Proteins captured by biotinylated helminth TGM4 from mouse splenocytes

TGM4 is one of a family of TGF-β mimics secreted by the mouse intestinal nematode Heligmosomoides polygyrus. Unlike TGM1, it acts mainly on myeloid cells. It binds TβRI strongly but TβRII only weakly, so it relies more on cell-surface co-receptors. Biotin-tagged TGM4 was added to single-cell suspensions from C57BL/6 mouse spleens with red cells lysed, bound proteins were captured on streptavidin-type beads, and these were compared with control pull-downs without the bait.

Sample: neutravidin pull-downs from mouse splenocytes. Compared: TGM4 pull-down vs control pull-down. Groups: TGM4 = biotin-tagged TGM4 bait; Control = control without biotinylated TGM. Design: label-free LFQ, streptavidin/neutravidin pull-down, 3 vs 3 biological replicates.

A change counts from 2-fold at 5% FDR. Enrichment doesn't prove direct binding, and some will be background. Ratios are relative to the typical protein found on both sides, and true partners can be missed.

Of 195 proteins compared, 6 were enriched.

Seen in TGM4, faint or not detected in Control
CD44 antigen (Cd44): 3/3 replicates; Macrophage mannose receptor 1 (Mrc1): 3/3 replicates; Integrin alpha-4 (Itga4): 3/3 replicates; Paired immunoglobulin-like receptor B (Pirb): 3/3 replicates; Galectin-9 (Lgals9): 3/3 replicates; B-cell differentiation antigen CD72 (Cd72): 3/3 replicates.

Captured proteins include CD44, the mannose receptor CD206 (Mrc1) and integrin α4 (CD49d). These are cell-surface molecules proposed as TGM4 co-receptors, and CD206 is typical of macrophages. The inhibitory receptor PIR-B, galectin-9 and the B-cell lectin CD72 were also enriched, so the bait may engage further surface receptors on splenic leukocytes.